Schizosaccharomyces pombe SPAC22G7.10, Pre-mRNA polyadenylation factor fip1

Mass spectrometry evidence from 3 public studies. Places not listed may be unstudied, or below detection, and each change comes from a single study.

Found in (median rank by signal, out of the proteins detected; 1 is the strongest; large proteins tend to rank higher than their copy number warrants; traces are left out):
* cultured cells — #1900 of 3000 (2 studies, 1600 to 2200)

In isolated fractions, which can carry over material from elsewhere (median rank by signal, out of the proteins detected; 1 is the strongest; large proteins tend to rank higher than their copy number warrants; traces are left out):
* cultured cells, culture medium — #630 of 2800 (1 study)

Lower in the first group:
* thiamine (3 h, slp1 repression) vs no thiamine (3 h) — fission yeast p41-nmt1:slp1 cells grown in EMM — 1.7× (n=4)
* thiamine (4 h, slp1 repression) vs 0 h — fission yeast p41-nmt1:slp1 cells grown in EMM — 1.8× (n=4)
* phosphate starvation for 12 h vs phosphate-replete medium — culture medium of Schizosaccharomyces pombe cells grown in defined synthetic medium for 12 h — 1.5× (n=3)